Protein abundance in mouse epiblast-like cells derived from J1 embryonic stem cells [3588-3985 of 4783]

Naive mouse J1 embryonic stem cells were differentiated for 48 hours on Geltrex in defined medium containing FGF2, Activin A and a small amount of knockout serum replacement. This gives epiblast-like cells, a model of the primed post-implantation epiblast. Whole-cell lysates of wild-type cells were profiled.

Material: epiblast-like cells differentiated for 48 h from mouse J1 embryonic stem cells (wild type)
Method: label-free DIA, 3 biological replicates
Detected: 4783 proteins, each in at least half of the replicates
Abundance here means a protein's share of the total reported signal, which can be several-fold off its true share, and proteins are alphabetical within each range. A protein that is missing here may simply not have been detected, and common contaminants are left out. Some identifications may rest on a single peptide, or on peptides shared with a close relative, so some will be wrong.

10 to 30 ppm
Abhd12, Lysophosphatidylserine lipase ABHD12
Abhd14b, Putative protein-lysine deacylase ABHD14B
Abr, Active breakpoint cluster region-related protein
Actr8, Actin-related protein 8
Adprh, ADP-ribosylhydrolase ARH1
Aebp2, Zinc finger protein AEBP2
Agk, Acylglycerol kinase, mitochondrial
Ahcyl1, S-adenosylhomocysteine hydrolase-like protein 1
Ak4, Adenylate kinase 4, mitochondrial
Akr1b10, aldose reductase
Akt2, RAC-beta serine/threonine-protein kinase
Aldh6a1, Methylmalonate-semialdehyde/malonate-semialdehyde dehydrogenase [acylating], mitochondrial
Amd2/Amd1, S-adenosylmethionine decarboxylase proenzyme 2
Ankrd11, Ankyrin repeat domain-containing protein 11
Anxa2, Annexin A2
Anxa5, Annexin A5
Ap1s1, AP-1 complex subunit sigma-1A
Ap3s1, AP-3 complex subunit sigma-1
Arfgef2, Brefeldin A-inhibited guanine nucleotide-exchange protein 2
Arhgap12, Rho GTPase-activating protein 12
Arhgap5, Rho GTPase-activating protein 5
Arhgef18, Rho guanine nucleotide exchange factor 18
Arid4a, AT-rich interactive domain-containing protein 4A
Arl8a, ADP-ribosylation factor-like protein 8A
Arl8b, ADP-ribosylation factor-like protein 8B
Armt1, Damage-control phosphatase ARMT1
Arpp19, cAMP-regulated phosphoprotein 19
Arrb2, Beta-arrestin-2
Atg16l1, Autophagy-related protein 16-1
Atp2b1, Plasma membrane calcium-transporting ATPase 1
Atp6v0a1, V-type proton ATPase 116 kDa subunit a 1
Babam1, BRISC and BRCA1-A complex member 1
Bag5, BAG family molecular chaperone regulator 5
Bin2, Bridging integrator 2
Blvra, Biliverdin reductase A
Brca1, Breast cancer type 1 susceptibility protein homolog
Brcc3, Lys-63-specific deubiquitinase BRCC36
Brd2, Bromodomain-containing protein 2
Brd7, Bromodomain-containing protein 7
Brms1, Breast cancer metastasis-suppressor 1 homolog
Btaf1, B-TFIID TATA-box binding protein associated factor 1
Bud13, BUD13 homolog
Camsap1, Calmodulin-regulated spectrin-associated protein 1
Capn1, Calpain-1 catalytic subunit
Casp9, Caspase-9
Cc2d1a, Coiled-coil and C2 domain-containing protein 1A
Ccdc137, Coiled-coil domain-containing protein 137
Ccdc77, Coiled-coil domain-containing protein 77
Ccdc86, Coiled-coil domain-containing protein 86
Ccdc93, Coiled-coil domain-containing protein 93
Ccnk, Cyclin-K
Ccnt2, Cyclin-T2
Cdc37l1, Hsp90 co-chaperone Cdc37-like 1
Cdca2, Cell division cycle-associated protein 2
Cdk5rap2, CDK5 regulatory subunit-associated protein 2
Cdk5rap3, CDK5 regulatory subunit-associated protein 3
Cdk6, Cyclin-dependent kinase 6
Cecr2, Chromatin remodeling regulator CECR2
Cenpc, Centromere protein C
Cenpf, Centromere protein F
Cenpp, Centromere protein P
Cenpx, Centromere protein X
Cep97, Centrosomal protein of 97 kDa
Cfap36, Cilia- and flagella-associated protein 36
Cgn, Cingulin
Chd1l, Chromodomain-helicase-DNA-binding protein 1-like
Chd2, Chromodomain-helicase-DNA-binding protein 2
Chmp2b, Charged multivesicular body protein 2b
Chmp6, Charged multivesicular body protein 6
Chp1, Calcineurin B homologous protein 1
Cisd3, CDGSH iron-sulfur domain-containing protein 3, mitochondrial
Ckap2l, Cytoskeleton-associated protein 2-like
Clasrp, CLK4-associating serine/arginine rich protein
Clk1, Dual specificity protein kinase CLK1
Cnot4, CCR4-NOT transcription complex subunit 4
Cobl, Protein cordon-bleu
Cog1, Conserved oligomeric Golgi complex subunit 1
Cog3, Conserved oligomeric Golgi complex subunit 3
Cog7, Conserved oligomeric Golgi complex subunit 7
Commd1, COMM domain-containing protein 1
Commd3, COMM domain-containing protein 3
Commd4, COMM domain-containing protein 4
Commd7, COMM domain-containing protein 7
Comtd1, Catechol O-methyltransferase domain-containing protein 1
Cox6a1, Cytochrome c oxidase subunit 6A1, mitochondrial
Cpne3, Copine-3
Cpt2, Carnitine O-palmitoyltransferase 2, mitochondrial
Cryz, Quinone oxidoreductase
Csk, Tyrosine-protein kinase CSK
Cthrc1, Collagen triple helix repeat-containing protein 1
Ctsb, Cathepsin B
Cwc25, Pre-mRNA-splicing factor CWC25 homolog
Cwc27, Spliceosome-associated protein CWC27 homolog
Cxxc1, CXXC-type zinc finger protein 1
Cxxc5, CXXC-type zinc finger protein 5
Cyb5r1, NADH-cytochrome b5 reductase 1
Dag1, Dystroglycan 1
Daxx, Death domain-associated protein 6
Dbt, Lipoamide acyltransferase component of branched-chain alpha-keto acid dehydrogenase complex, mitochondrial
Dclk2, Serine/threonine-protein kinase DCLK2
Dcp1a, mRNA-decapping enzyme 1A
Dcp2, m7GpppN-mRNA hydrolase
Dctn6, Dynactin subunit 6
Ddb2, DNA damage-binding protein 2
Ddx11, ATP-dependent DNA helicase DDX11
Ddx19b, RNA helicase
Ddx50, ATP-dependent RNA helicase DDX50
Dennd10, DENN domain-containing protein 10
Depdc7, DEP domain-containing protein 7
Dmap1, DNA methyltransferase 1-associated protein 1
Dnajc19, Mitochondrial import inner membrane translocase subunit TIM14
Dnajc24, DnaJ homolog subfamily C member 24
Dtd2, D-aminoacyl-tRNA deacylase 2
Ech1, Delta(3,5)-Delta(2,4)-dienoyl-CoA isomerase, mitochondrial
Eci2, Enoyl-CoA delta isomerase 2
Ect2, Protein ECT2
Eefsec, Selenocysteine-specific elongation factor
Eif4enif1, Eukaryotic translation initiation factor 4E transporter
Elmod2, ELMO domain-containing protein 2
Elp4, Elongator complex protein 4
Emc2, ER membrane protein complex subunit 2
Erc1, ELKS/Rab6-interacting/CAST family member 1
Ercc3, General transcription and DNA repair factor IIH helicase/translocase subunit XPB
Ergic1, Endoplasmic reticulum-Golgi intermediate compartment protein 1
Eri3, ERI1 exoribonuclease 3
Ess2, Splicing factor ESS-2 homolog
Exoc1, Exocyst complex component 1
Exoc8, Exocyst complex component 8
Fam210a, Protein FAM210A
Fam25a, Protein FAM25A
Fam76b, Protein FAM76B
Fam98c, Family with sequence similarity 98, member C
Fancd2, Fanconi anemia group D2 protein homolog
Fbxo28, F-box only protein 28
Fnbp1l, Formin-binding protein 1-like
Foxk2, Forkhead box protein K2
Gcdh, Glutaryl-CoA dehydrogenase, mitochondrial
Gemin2, Gem-associated protein 2
Gins3, DNA replication complex GINS protein PSF3
Gm56451, Predicted gene, 56451
Gmppa, Mannose-1-phosphate guanylyltransferase regulatory subunit alpha
Gmpr2, GMP reductase 2
Gnpda2, Glucosamine-6-phosphate deaminase 2
Grb10, Growth factor receptor-bound protein 10
Grb7, Growth factor receptor-bound protein 7
Gss, Glutathione synthetase
Gtf2a2, Transcription initiation factor IIA subunit 2
Haus4, HAUS augmin-like complex subunit 4
Hax1, HCLS1-associated protein X-1
Hdhd5, Haloacid dehalogenase-like hydrolase domain-containing 5
Heatr5b, HEAT repeat-containing protein 5B
Helb, DNA helicase B
Helz, Probable helicase with zinc finger domain
Hmg20a, High mobility group protein 20A
Hmg20b, SWI/SNF-related matrix-associated actin-dependent regulator of chromatin subfamily E member 1-related
Hsd17b12, Very-long-chain 3-oxoacyl-CoA reductase
Hsd17b14, L-fucose dehydrogenase
Htatip2, Protein HTATIP2
Iah1, Isoamyl acetate-hydrolyzing esterase 1 homolog
Igf2r, Cation-independent mannose-6-phosphate receptor
Ints14, Integrator complex subunit 14
Ints6, Integrator complex subunit 6
Ints8, Integrator complex subunit 8
Ipo8, Importin-8
Itsn2, Intersectin-2
Jup, Junction plakoglobin
Kank2, KN motif and ankyrin repeat domain-containing protein 2
Kdm4a, Lysine-specific demethylase 4A
Kdm4c, Lysine-specific demethylase 4C
Kdsr, 3-ketodihydrosphingosine reductase
Kmt2b, Histone-lysine N-methyltransferase 2B
Kntc1, Kinetochore-associated protein 1
Lamp2, Lysosome-associated membrane glycoprotein 2
Lef1, Lymphoid enhancer-binding factor 1
Lias, Lipoyl synthase, mitochondrial
Lnpep, Leucyl-cystinyl aminopeptidase
Lnpk, Endoplasmic reticulum junction formation protein lunapark
Lonp2, Lon protease homolog 2, peroxisomal
Lpp, Lipoma-preferred partner homolog
Lrch2, Leucine-rich repeat and calponin homology domain-containing protein 2
Maco1, Macoilin
Maea, E3 ubiquitin-protein transferase MAEA
Map2k6, Dual specificity mitogen-activated protein kinase kinase 6
Map4k4, non-specific serine/threonine protein kinase
Map4k5, Mitogen-activated protein kinase kinase kinase kinase 5
Mapk14, Mitogen-activated protein kinase 14
Mcat, Malonyl-CoA-acyl carrier protein transacylase, mitochondrial
Mcrs1, Microspherule protein 1
Meaf6, Chromatin modification-related protein MEAF6
Memo1, Protein MEMO1
Mettl1, tRNA (guanine-N(7)-)-methyltransferase
Mindy3, Ubiquitin carboxyl-terminal hydrolase MINDY-3
Mkrn1, E3 ubiquitin-protein ligase makorin-1
Mlh1, DNA mismatch repair protein Mlh1
Mrgbp, MRG/MORF4L-binding protein
Mrpl17, Large ribosomal subunit protein bL17m
Mrpl20, Large ribosomal subunit protein bL20m
Mrps11, Small ribosomal subunit protein uS11m
Mrps22, Small ribosomal subunit protein mS22
Mrps26, Small ribosomal subunit protein mS26
Mtco2, Cytochrome c oxidase subunit 2
Mtfr1l, Mitochondrial fission regulator 1-like
Mtor, Serine/threonine-protein kinase mTOR
Myo1e, Unconventional myosin-Ie
Nabp2, SOSS complex subunit B1
Nanp, N-acylneuraminate-9-phosphatase
Naprt, Nicotinate phosphoribosyltransferase
Ncoa5, Nuclear receptor coactivator 5
Nde1, Nuclear distribution protein nudE homolog 1
Ndufaf4, NADH dehydrogenase [ubiquinone] 1 alpha subcomplex assembly factor 4
Ndufv3, NADH:ubiquinone oxidoreductase core subunit V3
Nek3, Serine/threonine-protein kinase Nek3
Nelfcd, Negative elongation factor D
Nfs1, Cysteine desulfurase
Niban1, Protein Niban 1
Nipbl, Nipped-B-like protein
Nipsnap3b, Protein NipSnap homolog 3B
Nmd3, 60S ribosomal export protein NMD3
Nme4, Nucleoside diphosphate kinase, mitochondrial
Nol9, Polynucleotide 5'-hydroxyl-kinase NOL9
Nsmce1, Non-structural maintenance of chromosomes element 1 homolog
Nsmce3, Non-structural maintenance of chromosomes element 3 homolog
Nsun5, 28S rRNA (cytosine-C(5))-methyltransferase
Nt5dc1, 5'-nucleotidase domain-containing protein 1
Nubp1, Cytosolic Fe-S cluster assembly factor NUBP1
Nudt1, Oxidized purine nucleoside triphosphate hydrolase
Nudt2, Bis(5'-nucleosyl)-tetraphosphatase [asymmetrical]
Nuf2, Kinetochore protein Nuf2
Or2ag1b, Olfactory receptor family 2 subfamily AG member 1B
Orc5, Origin recognition complex subunit 5
Osbpl9, Oxysterol-binding protein-related protein 9
Otud7b/Otud7a, OTU domain-containing protein 7B
P3h2, Prolyl 3-hydroxylase 2
P4ha1, Prolyl 4-hydroxylase subunit alpha-1
Pakap, PALM2-AKAP2 fusion protein
Pald1, Paladin
Patl1, Protein PAT1 homolog 1
Pcca, Propionyl-CoA carboxylase alpha chain, mitochondrial
Pccb, Propionyl-CoA carboxylase beta chain, mitochondrial
Pcnt, Pericentrin
Pde6d, Retinal rod rhodopsin-sensitive cGMP 3',5'-cyclic phosphodiesterase subunit delta
Pex19, Peroxisomal biogenesis factor 19
Phactr4, Phosphatase and actin regulator 4
Phf10, PHD finger protein 10
Phf3, PHD finger protein 3
Pi4k2a, Phosphatidylinositol 4-kinase type 2-alpha
Pik3r4, Phosphoinositide 3-kinase regulatory subunit 4
Pip4k2c, Phosphatidylinositol 5-phosphate 4-kinase type-2 gamma
Pithd1, PITH domain-containing protein 1
Plcg1, 1-phosphatidylinositol 4,5-bisphosphate phosphodiesterase gamma-1
Plxnb2, Plexin-B2
Podxl, Podocalyxin
Pogz, Pogo transposable element with ZNF domain
Pole, DNA polymerase epsilon catalytic subunit A
Polr3d, DNA-directed RNA polymerase III subunit RPC4
Polr3e, DNA-directed RNA polymerase III subunit RPC5
Ppp1r11, E3 ubiquitin-protein ligase PPP1R11
Prcc, Papillary Renal Cell carcinoma (Translocation-associated)
Prkab1, 5'-AMP-activated protein kinase subunit beta-1
Prpf18, Pre-mRNA-splicing factor 18
Prr12, Proline-rich protein 12
Ptp4a2/Ptp4a1, Protein tyrosine phosphatase type IVA 2
Pus10, tRNA pseudouridine synthase Pus10
Pwwp2a, PWWP domain-containing protein 2A
Pwwp3a, PWWP domain-containing DNA repair factor 3A
Q5XFZ0, UPF0711 protein C18orf21 homolog
Q6PIU9, Uncharacterized protein FLJ45252 homolog
Q91WD4, UPF0415 protein C7orf25 homolog
Q9D7E4, UPF0449 protein C19orf25 homolog
Rab3gap1, Rab3 GTPase-activating protein catalytic subunit
Rab4a, Ras-related protein Rab-4A
Rab4b, Ras-related protein Rab-4B
Rab5b, Ras-related protein Rab-5B
Rabep2, Rab GTPase-binding effector protein 2
Rad50, DNA repair protein RAD50
Rap1gds1, Rap1 GTPase-GDP dissociation stimulator 1
Rbis, Ribosomal biogenesis factor
Rbm45, RNA-binding protein 45
Rcc1l, RCC1-like G exchanging factor-like protein
Rela, Transcription factor p65
Rest, RE1-silencing transcription factor
Rexo4, RNA exonuclease 4
Rhox5, Homeobox protein Rhox5
Ric8a, Chaperone Ric-8A
Rimoc1, RAB7A-interacting MON1-CCZ1 complex subunit 1
Riox1, Ribosomal oxygenase 1
Rlig1, RNA ligase 1
Rlim, E3 ubiquitin-protein ligase RLIM
Rnf20, E3 ubiquitin-protein ligase BRE1A
Rnf213, E3 ubiquitin-protein ligase RNF213
Rock2, Rho-associated protein kinase 2
Rp2, Protein XRP2
Rpusd2, Pseudouridylate synthase RPUSD2
Rrn3, RNA polymerase I-specific transcription initiation factor RRN3
Sars2, Serine--tRNA ligase, mitochondrial
Scamp1, Secretory carrier-associated membrane protein 1
Sco1, Protein SCO1 homolog, mitochondrial
Scyl1, N-terminal kinase-like protein
Sdf4, 45 kDa calcium-binding protein
Sdhaf2, Succinate dehydrogenase assembly factor 2, mitochondrial
Septin1, Septin-1
Sfswap, Splicing factor, suppressor of white-apricot homolog
Sh3bp1, SH3 domain-binding protein 1
Sh3gl3, Endophilin-A3
Shcbp1, SHC SH2 domain-binding protein 1
Shoc2, Leucine-rich repeat protein SHOC-2
Shroom2, Protein Shroom2
Sipa1l2, Signal-induced proliferation-associated 1-like protein 2
Sirt6, NAD-dependent protein deacylase sirtuin-6
Skic2, Superkiller complex protein 2
Skic3, Superkiller complex protein 3
Slc38a4, Sodium-coupled neutral amino acid transporter 4
Slu7, Pre-mRNA-splicing factor SLU7
Smad1, Mothers against decapentaplegic homolog 1
Smap1, Stromal membrane-associated protein 1
Smarcal1, SWI/SNF-related matrix-associated actin-dependent regulator of chromatin subfamily A-like protein 1
Smg5, Nonsense-mediated mRNA decay factor SMG5
Snip1, Smad nuclear-interacting protein 1
Snta1, Alpha-1-syntrophin
Snx18, Sorting nexin
Sorl1, Sortilin-related receptor
Spg7, Mitochondrial inner membrane m-AAA protease component paraplegin
Spty2d1, Protein SPT2 homolog
Srcap, Snf2-related CREBBP activator protein
Sri, Sorcin
Ssbp3, Single-stranded DNA-binding protein 3
Ssna1, Microtubule nucleation factor SSNA1
Ssr4, Translocon-associated protein subunit delta
Stam, Signal transducing adapter molecule 1
Stard5, StAR-related lipid transfer protein 5
Stn1, CST complex subunit STN1
Stxbp3, Syntaxin-binding protein 3
Surf1, Surfeit locus protein 1
Tacc2, Transforming, acidic coiled-coil containing protein 2
Tada1, Transcriptional adapter 1
Tada3, Transcriptional adapter 3
Taf4, TATA-box binding protein associated factor 4
Taok1, Serine/threonine-protein kinase TAO1
Tbc1d31, TBC1 domain family member 31
Tbrg4, FAST kinase domain-containing protein 4
Tcf20, Transcription factor 20
Terf1, Telomeric repeat-binding factor 1
Tfap4, Activator protein 4
Tgs1, Trimethylguanosine synthase
Thg1l, Probable tRNA(His) guanylyltransferase
Thoc7, THO complex subunit 7 homolog
Timm10b, Mitochondrial import inner membrane translocase subunit Tim10 B
Tlk2, Serine/threonine-protein kinase tousled-like 2
Tmem11, Transmembrane protein 11, mitochondrial
Tmem14c, Transmembrane protein 14C
Tmx3, Protein disulfide-isomerase TMX3
Tns1, Tensin-1
Tonsl, Tonsoku-like protein
Topbp1, DNA topoisomerase 2-binding protein 1
Tpp1, Tripeptidyl-peptidase 1
Trmt61a, tRNA (adenine(58)-N(1))-methyltransferase catalytic subunit TRMT61A
Ttk, Dual specificity protein kinase TTK
Tubgcp2, Gamma-tubulin complex component 2
Uap1, UDP-N-acetylhexosamine pyrophosphorylase
Uap1l1, UDP-N-acetylhexosamine pyrophosphorylase-like protein 1
Ubac1, Ubiquitin-associated domain-containing protein 1
Ube2t, Ubiquitin-conjugating enzyme E2 T
Ublcp1, Ubiquitin-like domain-containing CTD phosphatase 1
Ubr2, E3 ubiquitin-protein ligase UBR2
Ufsp2, Ufm1-specific protease 2
Ugp2, UTP--glucose-1-phosphate uridylyltransferase
Uqcc2, Ubiquinol-cytochrome c reductase complex assembly factor 2
Urod, Uroporphyrinogen decarboxylase
Usp22, Ubiquitin carboxyl-terminal hydrolase 22
Usp38, Ubiquitin carboxyl-terminal hydrolase 38
Utp25, U3 small nucleolar RNA-associated protein 25 homolog
Vamp4, Vesicle-associated membrane protein 4
Vamp7, Vesicle-associated membrane protein 7
Vamp8, Vesicle-associated membrane protein 8
Virma, Protein virilizer homolog
Vmp1, Vacuole membrane protein 1
Vps16, Vacuolar protein sorting-associated protein 16 homolog
Vps33b, Vacuolar protein sorting-associated protein 33B
Vps52, Vacuolar protein sorting-associated protein 52 homolog
Wac, WW domain-containing adapter protein with coiled-coil
Wbp4, WW domain-binding protein 4
Wdfy1, WD repeat and FYVE domain-containing protein 1
Wdr48, WD repeat-containing protein 48
Wdr6, tRNA (34-2'-O)-methyltransferase regulator WDR6
Wdtc1, WD and tetratricopeptide repeats protein 1
Xrn1, 5'-3' exoribonuclease 1
Ythdc2, 3'-5' RNA helicase YTHDC2
Zfand1, AN1-type zinc finger protein 1
Zfp36l2, mRNA decay activator protein ZFP36L2
Zfp532, Zinc finger protein 532
Zfp57, Zinc finger protein 57
Zfp809, Zinc finger protein 809
Zmiz2, Zinc finger MIZ domain-containing protein 2
Zmym1, Zinc finger, MYM domain containing 1
Znf428, Zinc finger protein 428
Znf518a, Zinc finger protein 518A
Znf598, E3 ubiquitin-protein ligase ZNF598
Zng1, Zinc-regulated GTPase metalloprotein activator 1